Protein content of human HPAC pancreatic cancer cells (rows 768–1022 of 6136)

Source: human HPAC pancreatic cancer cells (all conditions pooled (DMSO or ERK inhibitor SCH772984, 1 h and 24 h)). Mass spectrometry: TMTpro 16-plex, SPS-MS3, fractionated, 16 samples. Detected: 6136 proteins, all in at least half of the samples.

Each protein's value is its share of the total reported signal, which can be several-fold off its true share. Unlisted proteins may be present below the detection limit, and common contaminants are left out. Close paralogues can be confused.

768. ANP32A [P39687] [220 ppm]
769. NCEH1 [Q6PIU2] [220 ppm]
770. PADI1 [Q9ULC6] [220 ppm]
771. DRG1 [Q9Y295] [220 ppm]
772. VAT1 [Q99536] [220 ppm]
773. GRIPAP1 [Q4V328] [220 ppm]
774. TOP2B [Q02880] [220 ppm]
775. CBR1 [P16152] [220 ppm]
776. KHDRBS1 [Q07666] [220 ppm]
777. FHL2 [Q14192] [220 ppm]
778. NUCB1 [Q02818] [220 ppm]
779. KPNA6 [O60684] [220 ppm]
780. UBAP2L [Q14157] [220 ppm]
781. AK2 [P54819] [220 ppm]
782. PPP3R1 [P63098] [220 ppm]
783. FARSB [Q9NSD9] [220 ppm]
784. DDT/DDTL [P30046] [220 ppm]
785. RPL27 [P61353] [220 ppm]
786. CPSF6 [Q16630] [220 ppm]
787. CUL3 [Q13618] [220 ppm]
788. ATP6V1C1 [P21283] [220 ppm]
789. PPP1R12A [O14974] [220 ppm]
790. EPS15 [P42566] [220 ppm]
791. HEXB [P07686] [220 ppm]
792. SEPTIN11 [Q9NVA2] [220 ppm]
793. RAB11A [P62491] [220 ppm]
794. TUBB8 [Q3ZCM7] [220 ppm]
795. RAP1B/RAP1BL [P61224] [220 ppm]
796. RAB14 [P61106] [220 ppm]
797. RTN3 [O95197] [220 ppm]
798. RPL23A [P62750] [220 ppm]
799. EIF2S2 [P20042] [220 ppm]
800. VAPA [Q9P0L0] [220 ppm]
801. PRXL2A [Q9BRX8] [220 ppm]
802. IDI1 [Q13907] [220 ppm]
803. HSDL2 [Q6YN16] [220 ppm]
804. PPP1R14B [Q96C90] [210 ppm]
805. TOMM40 [O96008] [210 ppm]
806. CMPK1 [P30085] [210 ppm]
807. RBM14 [Q96PK6] [210 ppm]
808. TJP1 [Q07157] [210 ppm]
809. EIF2A [Q9BY44] [210 ppm]
810. OAS1 [P00973] [210 ppm]
811. DPP3 [Q9NY33] [210 ppm]
812. EIF4B [P23588] [210 ppm]
813. GOSR1 [O95249] [210 ppm]
814. ACAA2 [P42765] [210 ppm]
815. ADD3 [Q9UEY8] [210 ppm]
816. DDX18 [Q9NVP1] [210 ppm]
817. INF2 [Q27J81] [210 ppm]
818. GORASP2 [Q9H8Y8] [210 ppm]
819. ACADM [P11310] [210 ppm]
820. KLC1 [Q07866] [210 ppm]
821. ACTL6A [O96019] [210 ppm]
822. NCBP1 [Q09161] [210 ppm]
823. UQCRC1 [P31930] [210 ppm]
824. MTHFD1L [Q6UB35] [210 ppm]
825. XPNPEP1 [Q9NQW7] [210 ppm]
826. SQSTM1 [Q13501] [210 ppm]
827. ECI1 [P42126] [210 ppm]
828. ITPA [Q9BY32] [210 ppm]
829. LRRC47 [Q8N1G4] [210 ppm]
830. AP1B1 [Q10567] [210 ppm]
831. EIF2AK2 [P19525] [210 ppm]
832. XRN2 [Q9H0D6] [210 ppm]
833. PSMD6 [Q15008] [210 ppm]
834. KPNA2 [P52292] [210 ppm]
835. PGM2L1 [Q6PCE3] [210 ppm]
836. RPS6KA1 [Q15418] [210 ppm]
837. PITRM1 [Q5JRX3] [210 ppm]
838. PSMA7 [O14818] [210 ppm]
839. MISP [Q8IVT2] [210 ppm]
840. OXCT1 [P55809] [210 ppm]
841. PSPC1 [Q8WXF1] [210 ppm]
842. CDC42 [P60953] [210 ppm]
843. SF3A3 [Q12874] [210 ppm]
844. C1QBP [Q07021] [210 ppm]
845. NDUFA9 [Q16795] [210 ppm]
846. ESRP1 [Q6NXG1] [200 ppm]
847. SNRPB/SNRPN [P14678] [200 ppm]
848. RPL32 [P62910] [200 ppm]
849. ASNS [P08243] [200 ppm]
850. CAPNS1 [P04632] [200 ppm]
851. RPA1 [P27694] [200 ppm]
852. PGM2 [Q96G03] [200 ppm]
853. KIF13B [Q9NQT8] [200 ppm]
854. RPS16 [P62249] [200 ppm]
855. FKBP3 [Q00688] [200 ppm]
856. DOCK7 [Q96N67] [200 ppm]
857. STAT3 [P40763] [200 ppm]
858. STT3A [P46977] [200 ppm]
859. PRPF6 [O94906] [200 ppm]
860. DDX19A [Q9NUU7] [200 ppm]
861. DCAF7 [P61962] [200 ppm]
862. PLAT [P00750] [200 ppm]
863. TPX2 [Q9ULW0] [200 ppm]
864. EML4 [Q9HC35] [200 ppm]
865. PLS1 [Q14651] [200 ppm]
866. PLAA [Q9Y263] [200 ppm]
867. TRIO [O75962] [200 ppm]
868. EIF3I [Q13347] [200 ppm]
869. RIF1 [Q5UIP0] [200 ppm]
870. SAFB [Q15424] [200 ppm]
871. NSFL1C [Q9UNZ2] [200 ppm]
872. RPL11 [P62913] [200 ppm]
873. THOC2 [Q8NI27] [200 ppm]
874. KPNA4 [O00629] [200 ppm]
875. PRMT5 [O14744] [200 ppm]
876. PRDX3 [P30048] [200 ppm]
877. MET [P08581] [200 ppm]
878. TMX1 [Q9H3N1] [200 ppm]
879. SNX1 [Q13596] [200 ppm]
880. PTGES2 [Q9H7Z7] [200 ppm]
881. DLD [P09622] [200 ppm]
882. NUDT5 [Q9UKK9] [200 ppm]
883. SAMM50 [Q9Y512] [200 ppm]
884. NOP2 [P46087] [200 ppm]
885. CYRIB [Q9NUQ9] [200 ppm]
886. NLRP2 [Q9NX02] [190 ppm]
887. STAU1 [O95793] [190 ppm]
888. TWF2 [Q6IBS0] [190 ppm]
889. PSMA3 [P25788] [190 ppm]
890. AKR7A2 [O43488] [190 ppm]
891. AIFM1 [O95831] [190 ppm]
892. MTOR [P42345] [190 ppm]
893. ADAM9 [Q13443] [190 ppm]
894. LUC7L2 [Q9Y383] [190 ppm]
895. ANLN [Q9NQW6] [190 ppm]
896. CACYBP [Q9HB71] [190 ppm]
897. DNM1L [O00429] [190 ppm]
898. RPS10 [P46783] [190 ppm]
899. DBNL [Q9UJU6] [190 ppm]
900. CHORDC1 [Q9UHD1] [190 ppm]
901. EPCAM [P16422] [190 ppm]
902. THOP1 [P52888] [190 ppm]
903. USO1 [O60763] [190 ppm]
904. DUT [P33316] [190 ppm]
905. ARPC1A [Q92747] [190 ppm]
906. SLC2A1 [P11166] [190 ppm]
907. USP7 [Q93009] [190 ppm]
908. HIBADH [P31937] [190 ppm]
909. HDAC1 [Q13547] [190 ppm]
910. ABCF1 [Q8NE71] [190 ppm]
911. ATP5PO [P48047] [190 ppm]
912. MAT2A [P31153] [190 ppm]
913. CDC5L [Q99459] [190 ppm]
914. RPL37 [P61927] [190 ppm]
915. GLG1 [Q92896] [190 ppm]
916. BAIAP2L1 [Q9UHR4] [190 ppm]
917. RALY [Q9UKM9] [190 ppm]
918. SEC23B [Q15437] [190 ppm]
919. STK24 [Q9Y6E0] [190 ppm]
920. NUP133 [Q8WUM0] [190 ppm]
921. MTA2 [O94776] [190 ppm]
922. DYNLRB1 [Q9NP97] [190 ppm]
923. ANXA10 [Q9UJ72] [190 ppm]
924. PSMB4 [P28070] [190 ppm]
925. UBE2M [P61081] [190 ppm]
926. DDOST [P39656] [190 ppm]
927. PXN [P49023] [190 ppm]
928. ARPC1B [O15143] [190 ppm]
929. DDAH1 [O94760] [190 ppm]
930. RANGAP1 [P46060] [190 ppm]
931. PAPSS1 [O43252] [190 ppm]
932. FAT1 [Q14517] [190 ppm]
933. STOML2 [Q9UJZ1] [190 ppm]
934. CD2AP [Q9Y5K6] [190 ppm]
935. DNAJC9 [Q8WXX5] [190 ppm]
936. TRIM33 [Q9UPN9] [190 ppm]
937. COPG2 [Q9UBF2] [180 ppm]
938. RRM1 [P23921] [180 ppm]
939. ACAT2 [Q9BWD1] [180 ppm]
940. NAPA [P54920] [180 ppm]
941. NMT1 [P30419] [180 ppm]
942. GLO1 [Q04760] [180 ppm]
943. NADK2 [Q4G0N4] [180 ppm]
944. NUP214 [P35658] [180 ppm]
945. ATL3 [Q6DD88] [180 ppm]
946. PSMD5 [Q16401] [180 ppm]
947. RAP1GDS1 [P52306] [180 ppm]
948. BTF3L4 [Q96K17] [180 ppm]
949. NAT10 [Q9H0A0] [180 ppm]
950. LACTB2 [Q53H82] [180 ppm]
951. NLN [Q9BYT8] [180 ppm]
952. COPS8 [Q99627] [180 ppm]
953. HMGB2 [P26583] [180 ppm]
954. RPRD1B [Q9NQG5] [180 ppm]
955. SNRPD2 [P62316] [180 ppm]
956. PDAP1 [Q13442] [180 ppm]
957. PTBP3 [O95758] [180 ppm]
958. CCAR1 [Q8IX12] [180 ppm]
959. ASAH1 [Q13510] [180 ppm]
960. UFD1 [Q92890] [180 ppm]
961. CNBP [P62633] [180 ppm]
962. GNG12 [Q9UBI6] [180 ppm]
963. ATP5IF1 [Q9UII2] [180 ppm]
964. AGPS [O00116] [180 ppm]
965. ALDH9A1 [P49189] [180 ppm]
966. PNPT1 [Q8TCS8] [180 ppm]
967. NUP50 [Q9UKX7] [180 ppm]
968. AHSA1 [O95433] [180 ppm]
969. PELP1 [Q8IZL8] [180 ppm]
970. RPL38 [P63173] [180 ppm]
971. UQCRC2 [P22695] [180 ppm]
972. AGL [P35573] [180 ppm]
973. JPT1 [Q9UK76] [180 ppm]
974. HSPA4L [O95757] [180 ppm]
975. BCLAF1 [Q9NYF8] [180 ppm]
976. PCMT1 [P22061] [180 ppm]
977. MANF [P55145] [180 ppm]
978. MAT2B [Q9NZL9] [180 ppm]
979. PICALM [Q13492] [180 ppm]
980. RMDN1 [Q96DB5] [180 ppm]
981. RPL15 [P61313] [170 ppm]
982. COPS5 [Q92905] [170 ppm]
983. EEA1 [Q15075] [170 ppm]
984. USP24 [Q9UPU5] [170 ppm]
985. RPL14 [P50914] [170 ppm]
986. COX7A2 [P14406] [170 ppm]
987. HERC4 [Q5GLZ8] [170 ppm]
988. NIT2 [Q9NQR4] [170 ppm]
989. DEK [P35659] [170 ppm]
990. CSNK2A1/CSNK2A3 [P68400] [170 ppm]
991. EIF3K [Q9UBQ5] [170 ppm]
992. USP14 [P54578] [170 ppm]
993. HTATSF1 [O43719] [170 ppm]
994. CD109 [Q6YHK3] [170 ppm]
995. NDUFS3 [O75489] [170 ppm]
996. RPS11 [P62280] [170 ppm]
997. CAPRIN1 [Q14444] [170 ppm]
998. RHPN2 [Q8IUC4] [170 ppm]
999. PCNP [Q8WW12] [170 ppm]
1000. DAP [P51397] [170 ppm]
1001. DOCK5 [Q9H7D0] [170 ppm]
1002. MSH2 [P43246] [170 ppm]
1003. CORO1B [Q9BR76] [170 ppm]
1004. PPP5C [P53041] [170 ppm]
1005. ZMPSTE24 [O75844] [170 ppm]
1006. FAM3C [Q92520] [170 ppm]
1007. XPO7 [Q9UIA9] [170 ppm]
1008. ATP1B1 [P05026] [170 ppm]
1009. RO60 [P10155] [170 ppm]
1010. RNF20 [Q5VTR2] [170 ppm]
1011. BAG6 [P46379] [170 ppm]
1012. ATP6V1A [P38606] [170 ppm]
1013. ETHE1 [O95571] [170 ppm]
1014. FXR1 [P51114] [170 ppm]
1015. NAGK [Q9UJ70] [170 ppm]
1016. TKFC [Q3LXA3] [170 ppm]
1017. LIG1 [P18858] [170 ppm]
1018. RPS20 [P60866] [170 ppm]
1019. SLC25A13 [Q9UJS0] [170 ppm]
1020. NHSL3 [Q9P206] [170 ppm]
1021. AIMP1 [Q12904] [170 ppm]
1022. RAB3GAP1 [Q15042] [170 ppm]